**Proteome of human kidney cortex biopsies from donation-after-circulatory-death donors [1-390 of 3121]**

Cortical biopsies were taken at procurement from deceased-donor kidneys donated after circulatory death. After transplantation, these kidneys either worked immediately or needed dialysis for a short (1–6 days) or long (7–22 days) period, known as delayed graft function. This page pools all biopsies regardless of outcome. Kidneys donated after circulatory death go through a period of warm ischaemia before they are cooled, so the tissue may carry early injury.

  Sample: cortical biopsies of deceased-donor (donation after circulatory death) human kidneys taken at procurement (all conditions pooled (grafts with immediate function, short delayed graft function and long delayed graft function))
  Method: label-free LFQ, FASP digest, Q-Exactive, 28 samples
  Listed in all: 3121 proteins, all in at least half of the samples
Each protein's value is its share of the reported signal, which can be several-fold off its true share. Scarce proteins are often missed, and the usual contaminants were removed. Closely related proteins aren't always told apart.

symbol	protein	amount (ppm)	detected_in
ALB	Albumin	40000	28/28
ALDOB	Fructose-bisphosphate aldolase B	21000	28/28
GAPDH	Glyceraldehyde-3-phosphate dehydrogenase	15000	28/28
GATM	Glycine amidinotransferase, mitochondrial	14000	28/28
H4C1	Histone H4	14000	28/28
ATP5F1A	ATP synthase F(1) complex subunit alpha, mitochondrial	12000	28/28
ACTG1/ACTB	Actin, cytoplasmic 2	12000	28/28
HSPD1	60 kDa heat shock protein, mitochondrial	11000	28/28
ALDH6A1	Methylmalonate-semialdehyde/malonate-semialdehyde dehydrogenase [acylating], mitochondrial	11000	28/28
ATP5F1B	ATP synthase F(1) complex subunit beta, mitochondrial	11000	28/28
LDHB	L-lactate dehydrogenase B chain	11000	28/28
ACAT1	Acetyl-CoA acetyltransferase, mitochondrial	10000	28/28
PGK1	Phosphoglycerate kinase 1	9600	28/28
ACO2	Aconitate hydratase, mitochondrial	8000	28/28
MYH9	Myosin-9	7400	28/28
ACAA2	3-ketoacyl-CoA thiolase, mitochondrial	7300	28/28
VIM	Vimentin	7200	28/28
MDH2	Malate dehydrogenase, mitochondrial	7100	28/28
PEBP1	Phosphatidylethanolamine-binding protein 1	6700	28/28
BHMT	Betaine--homocysteine S-methyltransferase 1	6700	28/28
IDH2	Isocitrate dehydrogenase [NADP], mitochondrial	6700	28/28
ALDH4A1	Delta-1-pyrroline-5-carboxylate dehydrogenase, mitochondrial	6600	28/28
ECHS1	Enoyl-CoA hydratase, mitochondrial	6600	28/28
LRP2	Low-density lipoprotein receptor-related protein 2	6300	28/28
ANPEP	Aminopeptidase N	6200	28/28
EEF1A1/EEF1A1P5	Elongation factor 1-alpha 1	6000	28/28
CNDP2	Cytosolic non-specific dipeptidase	5900	28/28
ATP1A1	Sodium/potassium-transporting ATPase subunit alpha-1	5800	28/28
HSPA9	Stress-70 protein, mitochondrial	5300	28/28
HADHA	Trifunctional enzyme subunit alpha, mitochondrial	5300	28/28
ASS1	Argininosuccinate synthase	5200	28/28
AIFM1	Apoptosis-inducing factor 1, mitochondrial	4300	28/28
HSPB1	Heat shock protein beta-1	4100	28/28
ENO1	Alpha-enolase	4000	28/28
PRDX1	Peroxiredoxin-1	4000	28/28
ALDH2	Aldehyde dehydrogenase, mitochondrial	3700	28/28
CLTC	Clathrin heavy chain 1	3600	28/28
ALDH7A1	Alpha-aminoadipic semialdehyde dehydrogenase	3600	28/28
CRYZ	Quinone oxidoreductase	3600	28/28
HSPG2	Basement membrane-specific heparan sulfate proteoglycan core protein	3600	28/28
ACADM	Medium-chain specific acyl-CoA dehydrogenase, mitochondrial	3500	28/28
MDH1	Malate dehydrogenase, cytoplasmic	3500	28/28
HSPA5	Endoplasmic reticulum chaperone BiP	3500	28/28
AHNAK	Neuroblast differentiation-associated protein AHNAK	3500	28/28
GLUD1	Glutamate dehydrogenase 1, mitochondrial	3500	28/28
HSPA8	Heat shock cognate 71 kDa protein	3400	28/28
HSP90B1	Endoplasmin	3300	28/28
PRDX3	Thioredoxin-dependent peroxide reductase, mitochondrial	3300	28/28
KRT8	Keratin, type II cytoskeletal 8	3200	28/28
AKR1A1	Aldo-keto reductase family 1 member A1	3200	28/28
VDAC1	Non-selective voltage-gated ion channel VDAC1	3100	28/28
ATP1B1	Sodium/potassium-transporting ATPase subunit beta-1	3100	28/28
TUFM	Elongation factor Tu, mitochondrial	3100	28/28
AGMAT	Guanidino acid hydrolase, mitochondrial	3000	28/28
ETFA	Electron transfer flavoprotein subunit alpha, mitochondrial	2900	28/28
GLYAT	Glycine N-acyltransferase	2800	28/28
PC	Pyruvate carboxylase, mitochondrial	2800	28/28
HADHB	Trifunctional enzyme subunit beta, mitochondrial	2700	28/28
TLN1	Talin-1	2700	28/28
DCXR	L-xylulose reductase	2700	28/28
FBP1	Fructose-1,6-bisphosphatase 1	2600	28/28
ABAT	4-aminobutyrate aminotransferase, mitochondrial	2600	28/28
HBB	Hemoglobin subunit beta	2600	28/28
MSN	Moesin	2600	28/28
KRT18	Keratin, type I cytoskeletal 18	2600	28/28
ACSF2	Medium-chain acyl-CoA ligase ACSF2, mitochondrial	2500	28/28
CUBN	Cubilin	2500	28/28
CTSD	Cathepsin D	2500	28/28
PRDX6	Peroxiredoxin-6	2500	28/28
UQCRC1	Cytochrome b-c1 complex subunit 1, mitochondrial	2400	28/28
HSP90AA1	Heat shock protein HSP 90-alpha	2400	28/28
VCL	Vinculin	2400	28/28
PCK2	Phosphoenolpyruvate carboxykinase [GTP], mitochondrial	2400	28/28
NHERF1	Na(+)/H(+) exchange regulatory cofactor NHE-RF1	2400	28/28
TF	Serotransferrin	2400	28/28
LDHA	L-lactate dehydrogenase A chain	2400	28/28
CA2	Carbonic anhydrase 2	2400	28/28
SDHA	Succinate dehydrogenase [ubiquinone] flavoprotein subunit, mitochondrial	2300	28/28
EZR	Ezrin	2300	28/28
EHHADH	Peroxisomal bifunctional enzyme	2300	28/28
GPD1	Glycerol-3-phosphate dehydrogenase [NAD(+)], cytoplasmic	2300	28/28
ACTN4	Alpha-actinin-4	2300	28/28
GPI	Glucose-6-phosphate isomerase	2300	28/28
TPI1	Triosephosphate isomerase	2200	28/28
ETFB	Electron transfer flavoprotein subunit beta	2200	28/28
NDUFS1	NADH-ubiquinone oxidoreductase 75 kDa subunit, mitochondrial	2200	28/28
CALR	Calreticulin	2200	28/28
COX4I1	Cytochrome c oxidase subunit 4 isoform 1, mitochondrial	2100	28/28
AK4	Adenylate kinase 4, mitochondrial	2100	28/28
ALDH1A1	Aldehyde dehydrogenase 1A1	2000	28/28
ACAA1	3-ketoacyl-CoA thiolase, peroxisomal	2000	28/28
UQCRC2	Cytochrome b-c1 complex subunit 2, mitochondrial	2000	28/28
LRPPRC	Leucine-rich PPR motif-containing protein, mitochondrial	2000	28/28
PCCA	Propionyl-CoA carboxylase alpha chain, mitochondrial	2000	28/28
ACO1	Cytoplasmic aconitate hydratase	2000	28/28
MME	Neprilysin	1900	28/28
PCCB	Propionyl-CoA carboxylase beta chain, mitochondrial	1900	28/28
SLC25A3	Solute carrier family 25 member 3	1900	28/28
CRYAB	Alpha-crystallin B chain	1900	28/28
UBA1	Ubiquitin-like modifier-activating enzyme 1	1900	28/28
P4HB	Protein disulfide-isomerase	1900	28/28
GOT2	Aspartate aminotransferase, mitochondrial	1900	28/28
MYH10	Myosin-10	1900	28/28
GPX3	Glutathione peroxidase 3	1900	28/28
HNRNPA2B1	Heterogeneous nuclear ribonucleoproteins A2/B1	1800	28/28
GSTP1	Glutathione S-transferase P	1800	28/28
TAGLN	Transgelin	1800	28/28
SUCLG1	Succinate--CoA ligase [ADP/GDP-forming] subunit alpha, mitochondrial	1800	28/28
ECH1	Delta(3,5)-Delta(2,4)-dienoyl-CoA isomerase, mitochondrial	1800	28/28
EEF2	Elongation factor 2	1800	28/28
TKFC	Triokinase/FMN cyclase	1800	28/28
CAT	Catalase	1800	28/28
GRHPR	Glyoxylate reductase/hydroxypyruvate reductase	1800	28/28
DECR1	2,4-dienoyl-CoA reductase [(3E)-enoyl-CoA-producing], mitochondrial	1800	28/28
AK2	Adenylate kinase 2, mitochondrial	1800	28/28
FH	Fumarate hydratase, mitochondrial	1800	28/28
ANXA5	Annexin A5	1800	28/28
HADH	Hydroxyacyl-coenzyme A dehydrogenase, mitochondrial	1700	28/28
ATP5PO	ATP synthase peripheral stalk subunit OSCP, mitochondrial	1700	28/28
YWHAE	14-3-3 protein epsilon	1700	28/28
PLEC	Plectin	1700	28/28
OGDH	2-oxoglutarate dehydrogenase complex component E1	1700	28/28
MT-CO2	Cytochrome c oxidase subunit 2	1700	28/28
PRDX5	Peroxiredoxin-5, mitochondrial	1700	28/28
CYB5A	Cytochrome b5	1700	28/28
GOT1	Aspartate aminotransferase, cytoplasmic	1700	28/28
VDAC2	Non-selective voltage-gated ion channel VDAC2	1700	28/28
ALDH1L1	Cytosolic 10-formyltetrahydrofolate dehydrogenase	1700	28/28
PFN1	Profilin-1	1700	28/28
YWHAZ	14-3-3 protein zeta/delta	1700	28/28
CLIC4	Chloride intracellular channel protein 4	1700	28/28
ALDH9A1	4-trimethylaminobutyraldehyde dehydrogenase	1700	28/28
VCP	Transitional endoplasmic reticulum ATPase	1600	28/28
CBR1	Carbonyl reductase [NADPH] 1	1600	28/28
PDIA3	Protein disulfide-isomerase A3	1600	28/28
C3	Complement C3	1600	28/28
HSP90AB1	Heat shock protein HSP 90-beta	1600	28/28
PARK7	Parkinson disease protein 7	1600	28/28
DDC	Aromatic-L-amino-acid decarboxylase	1600	28/28
C11orf54	Ester hydrolase C11orf54	1600	28/28
BDH2	Dehydrogenase/reductase SDR family member 6	1600	28/28
PCK1	Phosphoenolpyruvate carboxykinase, cytosolic [GTP]	1600	28/28
ACSM2A	Acyl-coenzyme A synthetase ACSM2A, mitochondrial	1600	28/28
ATP5PD	ATP synthase peripheral stalk subunit d, mitochondrial	1500	28/28
ACADVL	Very long-chain specific acyl-CoA dehydrogenase, mitochondrial	1500	28/28
SHMT1	Serine hydroxymethyltransferase, cytosolic	1500	28/28
IGKC	Immunoglobulin kappa constant	1500	28/28
HP/HPR	Haptoglobin	1500	28/28
ACADSB	Short/branched chain specific acyl-CoA dehydrogenase, mitochondrial	1500	28/28
GATD3	Glutamine amidotransferase-like class 1 domain-containing protein 3, mitochondrial	1500	28/28
CRYL1	Lambda-crystallin homolog	1500	28/28
PPIA	Peptidyl-prolyl cis-trans isomerase A	1500	28/28
BBOX1	Gamma-butyrobetaine dioxygenase	1500	28/28
MAOB	Amine oxidase [flavin-containing] B	1400	28/28
AHCY	Adenosylhomocysteinase	1400	28/28
HSPA1B/HSPA1A	Heat shock 70 kDa protein 1B	1400	28/28
LUM	Lumican	1400	28/28
SLC25A5	ADP/ATP translocase 2	1400	28/28
DYNC1H1	Cytoplasmic dynein 1 heavy chain 1	1400	28/28
ATP5F1C	ATP synthase F(1) complex subunit gamma, mitochondrial	1400	28/28
GSN	Gelsolin	1400	28/28
CDH16	Cadherin-16	1400	28/28
COL18A1	Collagen alpha-1(XVIII) chain	1400	28/28
LYZ	Lysozyme C	1400	28/28
GGT1/GGT3P/GGT2P	Glutathione hydrolase 1 proenzyme	1400	28/28
ADH5	Alcohol dehydrogenase class-3	1400	28/28
CSRP1	Cysteine and glycine-rich protein 1	1400	28/28
ATP6V1A	V-type proton ATPase catalytic subunit A	1400	28/28
IDH1	Isocitrate dehydrogenase [NADP] cytoplasmic	1400	28/28
LAP3	Cytosol aminopeptidase	1400	28/28
SDHB	Succinate dehydrogenase [ubiquinone] iron-sulfur subunit, mitochondrial	1300	28/28
HIBADH	3-hydroxyisobutyrate dehydrogenase, mitochondrial	1300	28/28
CALM1	Calmodulin	1300	28/28
TST	Thiosulfate sulfurtransferase	1300	28/28
DLST	Dihydrolipoyllysine-residue succinyltransferase component of 2-oxoglutarate dehydrogenase complex, mitochondrial	1300	28/28
FGA	Fibrinogen alpha chain	1300	28/28
PGAM1	Phosphoglycerate mutase 1	1300	28/28
SELENBP1	Methanethiol oxidase	1300	28/28
MIF	Macrophage migration inhibitory factor	1300	28/28
SORD	Sorbitol dehydrogenase	1300	28/28
UGT2B7	UDP-glucuronosyltransferase 2B7	1200	28/28
PHB1	Prohibitin 1	1200	28/28
PBLD	Phenazine biosynthesis-like domain-containing protein	1200	28/28
ATP5PB	ATP synthase peripheral stalk subunit b, mitochondrial	1200	28/28
AGRN	Agrin	1200	28/28
HSPE1	10 kDa heat shock protein, mitochondrial	1200	28/28
HSD17B10	3-hydroxyacyl-CoA dehydrogenase type-2	1200	28/28
SOD2	Superoxide dismutase [Mn], mitochondrial	1200	28/28
CMBL	Carboxymethylenebutenolidase homolog	1200	28/28
PNP	Purine nucleoside phosphorylase	1200	28/28
CKB	Creatine kinase B-type	1100	28/28
COL4A1	Collagen alpha-1(IV) chain	1100	28/28
CLIC1	Chloride intracellular channel protein 1	1100	28/28
PRDX2	Peroxiredoxin-2	1100	28/28
TAGLN2	Transgelin-2	1100	28/28
MCCC2	Methylcrotonoyl-CoA carboxylase beta chain, mitochondrial	1100	28/28
FGB	Fibrinogen beta chain	1100	28/28
H2BC4/H2BC12/H2BC13/…	Histone H2B type 1-C/E/F/G/I	1100	28/28
MVP	Major vault protein	1100	28/28
WDR1	WD repeat-containing protein 1	1100	28/28
ECI2	Enoyl-CoA delta isomerase 2	1100	28/28
TINAGL1	Tubulointerstitial nephritis antigen-like	1100	28/28
PTGR1	Prostaglandin reductase 1	1100	28/28
PHB2	Prohibitin-2	1000	28/28
COL4A2	Collagen alpha-2(IV) chain	1000	28/28
PDIA4	Protein disulfide-isomerase A4	1000	28/28
ACSM2B	Acyl-coenzyme A synthetase ACSM2B, mitochondrial	1000	28/28
FTCD	Formimidoyltransferase-cyclodeaminase	1000	28/28
NIT2	Omega-amidase NIT2	1000	28/28
CAP1	Adenylyl cyclase-associated protein 1	1000	28/28
PPIB	Peptidyl-prolyl cis-trans isomerase B	1000	28/28
DMGDH	Dimethylglycine dehydrogenase, mitochondrial	1000	28/28
RNH1	Ribonuclease inhibitor	1000	28/28
BHMT2	S-methylmethionine--homocysteine S-methyltransferase BHMT2	1000	28/28
ALDH1B1	Aldehyde dehydrogenase X, mitochondrial	1000	28/28
EPHX2	Bifunctional epoxide hydrolase 2	1000	28/28
PDHB	Pyruvate dehydrogenase E1 component subunit beta, mitochondrial	1000	28/28
GDI2	Rab GDP dissociation inhibitor beta	990	28/28
UMOD	Uromodulin	980	28/28
QDPR	Dihydropteridine reductase	970	28/28
DDAH1	N(G),N(G)-dimethylarginine dimethylaminohydrolase 1	970	28/28
ECHDC3	Enoyl-CoA hydratase domain-containing protein 3, mitochondrial	950	28/28
MTHFD1	C-1-tetrahydrofolate synthase, cytoplasmic	910	28/28
BGN	Biglycan	900	28/28
GSTK1	Glutathione S-transferase kappa 1	900	28/28
NPC2	NPC intracellular cholesterol transporter 2	890	28/28
ECI1	Enoyl-CoA delta isomerase 1, mitochondrial	870	28/28
ANXA6	Annexin A6	870	28/28
TINAG	Tubulointerstitial nephritis antigen	870	28/28
CS	Citrate synthase, mitochondrial	870	28/28
SUCLA2	Succinate--CoA ligase [ADP-forming] subunit beta, mitochondrial	870	28/28
NQO2	Ribosyldihydronicotinamide dehydrogenase [quinone]	870	28/28
MAOA	Amine oxidase [flavin-containing] A	860	28/28
ALDOA	Fructose-bisphosphate aldolase A	860	28/28
MCCC1	Methylcrotonoyl-CoA carboxylase subunit alpha, mitochondrial	860	28/28
SERPINA3	Alpha-1-antichymotrypsin	860	28/28
PGM1	Phosphoglucomutase-1	850	28/28
PDIA6	Protein disulfide-isomerase A6	850	28/28
NDUFV1	NADH dehydrogenase [ubiquinone] flavoprotein 1, mitochondrial	850	28/28
SUCLG2	Succinate--CoA ligase [GDP-forming] subunit beta, mitochondrial	850	28/28
PDHA1	Pyruvate dehydrogenase E1 component subunit alpha, somatic form, mitochondrial	840	28/28
IQGAP1	Ras GTPase-activating-like protein IQGAP1	840	28/28
AOX1	Aldehyde oxidase	840	28/28
YWHAB	14-3-3 protein beta/alpha	840	28/28
CANX	Calnexin	830	28/28
TALDO1	Transaldolase	830	28/28
ARHGDIA	Rho GDP-dissociation inhibitor 1	830	28/28
IGHG1	Immunoglobulin heavy constant gamma 1	820	28/28
HIBCH	3-hydroxyisobutyryl-CoA hydrolase, mitochondrial	820	28/28
CFL1	Cofilin-1	820	28/28
CALB1	Calbindin	820	28/28
CHDH	Choline dehydrogenase, mitochondrial	810	28/28
MTARC2	Mitochondrial amidoxime reducing component 2	800	28/28
DPYSL2	Dihydropyrimidinase-related protein 2	800	28/28
EPHX1	Epoxide hydrolase 1	790	28/28
RIDA	2-iminobutanoate/2-iminopropanoate deaminase	790	28/28
PKM	Pyruvate kinase PKM	780	28/28
APOH	Beta-2-glycoprotein 1	770	28/28
FGG	Fibrinogen gamma chain	760	28/28
SLC3A2	Amino acid transporter heavy chain SLC3A2	750	28/28
CCT4	T-complex protein 1 subunit delta	750	28/28
SLC25A11	Mitochondrial 2-oxoglutarate/malate carrier protein	740	28/28
COX7A2	Cytochrome c oxidase subunit 7A2, mitochondrial	730	28/28
HNRNPC	Heterogeneous nuclear ribonucleoproteins C1/C2	730	28/28
CCT8	T-complex protein 1 subunit theta	720	28/28
HNRNPM	Heterogeneous nuclear ribonucleoprotein M	720	28/28
OXCT1	Succinyl-CoA:3-ketoacid coenzyme A transferase 1, mitochondrial	720	28/28
NDUFA4	Cytochrome c oxidase subunit NDUFA4	720	28/28
LONP1	Lon protease homolog, mitochondrial	720	28/28
COL14A1	Collagen alpha-1(XIV) chain	720	28/28
CPT2	Carnitine O-palmitoyltransferase 2, mitochondrial	710	28/28
AGXT2	Alanine--glyoxylate aminotransferase 2, mitochondrial	710	28/28
SFXN1	Sideroflexin-1	710	28/28
APOA1	Apolipoprotein A-I	710	28/28
HGD	Homogentisate 1,2-dioxygenase	700	28/28
HMGCL	Hydroxymethylglutaryl-CoA lyase, mitochondrial	700	28/28
AMBP	Protein AMBP	690	28/28
PEPD	Xaa-Pro dipeptidase	690	28/28
CTNNA1	Catenin alpha-1	690	28/28
AQP1	Aquaporin-1	690	28/28
UQCRFS1/UQCRFS1P1	Cytochrome b-c1 complex subunit Rieske, mitochondrial	690	28/28
NDUFS3	NADH dehydrogenase [ubiquinone] iron-sulfur protein 3, mitochondrial	690	28/28
CCT3	T-complex protein 1 subunit gamma	680	28/28
ESD	S-formylglutathione hydrolase	680	28/28
ANXA2	Annexin A2	680	28/28
HNRNPA1/HNRNPA1L2	Heterogeneous nuclear ribonucleoprotein A1	680	28/28
ACOT1/ACOT2	Acyl-coenzyme A thioesterase 1	680	28/28
RPS3	Small ribosomal subunit protein uS3	680	28/28
HPX	Hemopexin	680	28/28
HSPA4	Heat shock 70 kDa protein 4	680	28/28
UQCRB	Cytochrome b-c1 complex subunit 7	670	28/28
DAB2	Disabled homolog 2	660	28/28
ATP6V1B2	V-type proton ATPase subunit B, brain isoform	660	28/28
COTL1	Coactosin-like protein	660	28/28
SLC4A4	Electrogenic sodium bicarbonate cotransporter 1	660	28/28
COL6A1	Collagen alpha-1(VI) chain	660	28/28
VTN	Vitronectin	660	28/28
CCT2	T-complex protein 1 subunit beta	660	28/28
HSDL2	Hydroxysteroid dehydrogenase-like protein 2	650	28/28
CLU	Clusterin	650	28/28
HSD17B4	Peroxisomal multifunctional enzyme type 2	650	28/28
SLC25A13	Electrogenic aspartate/glutamate antiporter SLC25A13, mitochondrial	640	28/28
S100A6	Protein S100-A6	640	28/28
SFXN2	Sideroflexin-2	640	28/28
DPEP1	Dipeptidase 1	640	28/28
TMT1A	Thiol S-methyltransferase TMT1A	640	28/28
ETFDH	Electron transfer flavoprotein-ubiquinone oxidoreductase, mitochondrial	640	28/28
PRODH2	Hydroxyproline dehydrogenase	640	28/28
H2BC21/H2BC11/H2BC3/…	Histone H2B type 2-E	630	28/28
PSAT1	Phosphoserine aminotransferase	630	28/28
GSTM3	Glutathione S-transferase Mu 3	630	28/28
NAT8	N-acetyltransferase 8	620	28/28
DPYS	Dihydropyrimidinase	620	28/28
UGP2	UTP--glucose-1-phosphate uridylyltransferase	620	28/28
FECH	Ferrochelatase, mitochondrial	620	28/28
PCBP1	Poly(rC)-binding protein 1	610	28/28
ST13/ST13P5/ST13P4	Hsc70-interacting protein	610	28/28
COX5B	Cytochrome c oxidase subunit 5B, mitochondrial	610	28/28
RACK1	Small ribosomal subunit protein RACK1	610	28/28
TRAP1	Heat shock protein 75 kDa, mitochondrial	600	28/28
LTA4H	Leukotriene A-4 hydrolase	600	28/28
OGDHL	2-oxoglutarate dehydrogenase-like, mitochondrial	600	27/28
NIPSNAP1	Protein NipSnap homolog 1	590	28/28
TUBB	Tubulin beta chain	590	28/28
ATP5MK	ATP synthase F(0) complex subunit k, mitochondrial	590	28/28
SLC25A1	Tricarboxylate transport protein, mitochondrial	590	28/28
RPLP0/RPLP0P6	Large ribosomal subunit protein uL10	590	28/28
MAP4	Microtubule-associated protein 4	580	28/28
SERPINC1	Antithrombin-III	580	28/28
FAHD1	Oxaloacetate tautomerase FAHD1, mitochondrial	580	28/28
UGT1A9/UGT1A8	UDP-glucuronosyltransferase 1A9	580	28/28
XRCC6	X-ray repair cross-complementing protein 6	580	28/28
ATP6V1E1	V-type proton ATPase subunit E 1	580	28/28
ATP5PF	ATP synthase peripheral stalk subunit F6, mitochondrial	570	28/28
CYB5R3	NADH-cytochrome b5 reductase 3	570	28/28
TCP1	T-complex protein 1 subunit alpha	570	28/28
ARF1/ARF3	ADP-ribosylation factor 1	570	28/28
ITGB1	Integrin beta-1	570	28/28
PRKCSH	Glucosidase 2 subunit beta	570	28/28
IQGAP2	Ras GTPase-activating-like protein IQGAP2	570	28/28
NDUFS2	NADH dehydrogenase [ubiquinone] iron-sulfur protein 2, mitochondrial	570	28/28
NDRG1	Protein NDRG1	560	28/28
HPD	4-hydroxyphenylpyruvate dioxygenase	560	28/28
ATP5ME	ATP synthase F(0) complex subunit e, mitochondrial	560	28/28
AKR7A3	Aldo-keto reductase family 7 member A3	560	28/28
IVD	Isovaleryl-CoA dehydrogenase, mitochondrial	550	28/28
LASP1	LIM and SH3 domain protein 1	550	28/28
COX6C	Cytochrome c oxidase subunit 6C	550	28/28
TUBA4A	Tubulin alpha-4A chain	550	28/28
CTSB	Cathepsin B	550	28/28
LAMC1	Laminin subunit gamma-1	550	28/28
PCYOX1	Prenylcysteine oxidase 1	540	28/28
PKLR	Pyruvate kinase PKLR	540	28/28
PFKL	ATP-dependent 6-phosphofructokinase, liver type	540	28/28
TGM2	Protein-glutamine gamma-glutamyltransferase 2	540	28/28
PDZK1/PDZK1P1	Na(+)/H(+) exchange regulatory cofactor NHE-RF3	540	28/28
HBA1	Hemoglobin subunit alpha	540	28/28
NDUFA10	NADH dehydrogenase [ubiquinone] 1 alpha subcomplex subunit 10, mitochondrial	530	28/28
ABHD14B	Putative protein-lysine deacylase ABHD14B	530	28/28
CAPZB	F-actin-capping protein subunit beta	530	28/28
COX5A	Cytochrome c oxidase subunit 5A, mitochondrial	530	28/28
CYC1	Cytochrome c1, heme protein, mitochondrial	530	28/28
COL6A2	Collagen alpha-2(VI) chain	530	28/28
HNRNPA3	Heterogeneous nuclear ribonucleoprotein A3	530	28/28
VAT1	Synaptic vesicle membrane protein VAT-1 homolog	530	28/28
LAMA5	Laminin subunit alpha-5	530	28/28
BPHL	Serine hydrolase BPHL	530	28/28
GSTO1	Glutathione S-transferase omega-1	520	28/28
ALDH5A1	Succinate-semialdehyde dehydrogenase, mitochondrial	520	28/28
PPA2	Inorganic pyrophosphatase 2, mitochondrial	520	28/28
GALM	Galactose mutarotase	520	28/28
GLOD4	Glyoxalase domain-containing protein 4	520	28/28
RAB7A	Ras-related protein Rab-7a	510	28/28
PHGDH	D-3-phosphoglycerate dehydrogenase	510	28/28
ACTR3	Actin-related protein 3	510	28/28
CISD1	CDGSH iron-sulfur domain-containing protein 1	510	28/28
SLC27A2	Long-chain fatty acid transport protein 2	510	28/28
TUBB4B	Tubulin beta-4B chain	500	28/28
SPTBN1	Spectrin beta chain, non-erythrocytic 1	500	28/28
GPT	Alanine aminotransferase 1	500	28/28
NPM1	Nucleophosmin	500	28/28
GK/GK3	Glycerol kinase	500	28/28
ATP5MG	ATP synthase F(0) complex subunit g, mitochondrial	500	28/28
YWHAQ	14-3-3 protein theta	490	28/28
BCAM	Basal cell adhesion molecule	490	28/28
DLAT	Dihydrolipoyllysine-residue acetyltransferase component of pyruvate dehydrogenase complex, mitochondrial	490	28/28
COL12A1	Collagen alpha-1(XII) chain	490	28/28
BCAP31	B-cell receptor-associated protein 31	490	28/28
TUBB8	Tubulin beta-8 chain	490	28/28
ORM1	Alpha-1-acid glycoprotein 1	490	28/28

Proximal tubule markers rank near the top: glycine amidinotransferase (the first step of creatine synthesis), aldolase B, megalin (LRP2), aminopeptidase N and betaine–homocysteine methyltransferase. Mitochondrial enzymes of oxidative phosphorylation, the TCA cycle and fatty-acid oxidation are prominent, which fits the high energy demand of tubular epithelium. Albumin is the most abundant protein, probably from blood and filtrate retained in the tissue. Values are each protein's share of the total measured protein intensity, not absolute amounts.